Translocation protein SEC66 (SEC66) in Saccharomyces cerevisiae

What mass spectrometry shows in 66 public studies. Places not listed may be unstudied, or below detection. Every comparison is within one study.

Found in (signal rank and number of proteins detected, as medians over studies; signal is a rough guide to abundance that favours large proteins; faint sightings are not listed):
cultured cells: #1300 of 3500 (53 studies, middle half 1100 to 1600)
meiotic cells: #1200 of 2600 (1 study)

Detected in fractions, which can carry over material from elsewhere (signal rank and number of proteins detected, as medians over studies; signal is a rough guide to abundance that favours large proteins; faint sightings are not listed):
cultured cells, ER membranes, Elo3 immunoisolation: #38 of 2100 (1 study)
cultured cells, ER membranes, Rtn1 immunoisolation: #64 of 1600 (1 study)
cultured cells, vacuolar membrane: #160 of 2600 (1 study)
cultured cells, carbonate-washed membranes: #290 of 2900 (1 study)
cultured cells, vacuoles: #240 of 2000 (2 studies, 190 to 300)
cultured cells, 6,000 g pellet: #420 of 4000 (1 study)
cultured cells, 1,000 g pellet: #460 of 3900 (1 study)
cultured cells, 3,000 g pellet: #510 of 3900 (1 study)
cultured cells, 12,000 g pellet: #560 of 3600 (1 study)
cultured cells, nucleus: #620 of 3300 (1 study)
cultured cells, mitochondria: #660 of 3000 (1 study)
cultured cells, insoluble fraction: #770 of 3200 (1 study)
cultured cells, crude membranes: #950 of 3500 (1 study)

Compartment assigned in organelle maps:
endoplasmic reticulum: yeast cells

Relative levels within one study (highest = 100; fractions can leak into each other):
fractions of cultured cells: ER membranes, Rtn1 immunoisolation 100, carbonate-washed membranes 17, crude membranes 6, whole 2
fractions of cultured cells: 1,000 g pellet 100, 6,000 g pellet 99, 3,000 g pellet 91, 12,000 g pellet 52, down to 78,000 g pellet 1

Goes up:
tunicamycin (4 h) vs untreated, in wild-type Saccharomyces cerevisiae cells grown in SCD medium: 1.7-fold (n=4)
nitrogen limitation (C/N 50) vs carbon limitation, in Saccharomyces cerevisiae chemostat cultures at dilution rate 0.2 per hour: 1.4-fold (n=2)
8 mM DTT (2 h) vs untreated, in whole-cell homogenate of Saccharomyces cerevisiae (strain SSY122) cells grown in SCD medium: 1.5-fold (n=3)

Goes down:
NatB catalytic subunit (naa20) knockout vs wild type, both in synthetic complete medium at 30 °C, in BY4741 yeast cells: 3-fold (n=4)
Zeocin vs untreated, in wild-type cells, in chromatin fraction of alpha-factor G1-arrested Saccharomyces cerevisiae cells: 1.6-fold (n=3)
desiccated and rehydrated soluble fraction vs total lysate, in clarified lysate of Saccharomyces cerevisiae BY4742 cells from log-phase culture: 11-fold (n=3)

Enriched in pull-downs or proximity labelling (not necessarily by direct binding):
ALFA-tagged Lcb1 pull-down vs untagged control pull-down, in anti-ALFA pull-downs from Saccharomyces cerevisiae cells: 5.3-fold (n=3)

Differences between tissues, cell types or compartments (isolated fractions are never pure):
Elo3-isolated ER membranes vs whole cell lysate, in Saccharomyces cerevisiae cells expressing Elo3 bait grown in SCD complete medium: 33-fold higher (n=3)
Rtn1-isolated ER membranes vs whole cell lysate, in Saccharomyces cerevisiae cells expressing Rtn1 bait grown in SCD complete medium: 30-fold higher (n=3)